Homo sapiens Paired box protein Pax-2 (PAX2) [Q02962]

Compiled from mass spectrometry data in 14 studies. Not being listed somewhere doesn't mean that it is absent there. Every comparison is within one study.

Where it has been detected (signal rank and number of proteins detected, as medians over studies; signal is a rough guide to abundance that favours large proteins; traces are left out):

- kidney organoids  #2100 of 3500 (1 study)
- HUVEC-CS cells  #3800 of 5900 (1 study)
- A2780 cells  #4300 of 7300 (1 study)
- cancer cell lines  #4400 of 7300 (1 study)
- proximal tubular epithelial cells  #4300 of 6400 (1 study)
- SEM cells  #5500 of 8100 (1 study)
- PANC-1 cells  #5900 of 8600 (1 study)

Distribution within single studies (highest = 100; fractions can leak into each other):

- haematopoietic and lymphoid cancer cell lines 100, soft tissue cancer cell lines 8, biliary tract cancer cell lines 7, endometrium cancer cell lines 5, down to thyroid cancer cells 1

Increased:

- embryoid body differentiation vs undifferentiated stem cells — embryoid bodies differentiated from human H9 embryonic stem cells vs human H9 embryonic stem cells — 2.3x (n=3)
- day 7 of neuronal induction vs undifferentiated iPSCs — human iPSC-derived cells carrying doxycycline-inducible NGN2, cultured feeder-free — quantified only in Day 7 neurons (n=3)
- RMC-7977 (24 h) vs DMSO — human PANC-1 pancreatic cancer cells — 1.5x (n=3)

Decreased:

- MG132 vs DMSO in complete medium — human HEK293T cells — 2.2x (n=4)
- MLN4924 vs DMSO in complete medium — human HEK293T cells — 2.5x (n=4)
- MG132 vs DMSO in cysteine-free medium — human HEK293T cells — 1.8x (n=4)
- MLN4924 vs DMSO in cysteine-free medium — human HEK293T cells — 2.5x (n=4)
- hypoxia (1% O2, 48 h) then 5-day normoxic recovery vs normoxia at day 25 — iPSC-derived kidney organoids at day 25 of differentiation — 1.7x (n=4)
- PRLX-93936 (500 nM, 10 h) vs DMSO — human PANC-1 pancreatic cancer cells — 2.4x (n=3)

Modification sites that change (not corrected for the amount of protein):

- K98 acetylation (Q02962): catalytically inactive HDAC1 transgene vs wild type — human HAP1 cells — 3x higher (n=3)
- K98 acetylation (Q02962): catalytically inactive HDAC2 transgene vs wild type — human HAP1 cells — 4x higher (n=3)
- K98 acetylation (Q02962): HDAC2 knockout with catalytically inactive HDAC2 vs wild type — human HAP1 cells — 3x higher (n=3)
- S292 phosphorylation (Q02962): vvDD-IL2 vaccinia virus infection vs mock — human PANC-1 pancreatic carcinoma cells — 1.4x higher (n=4)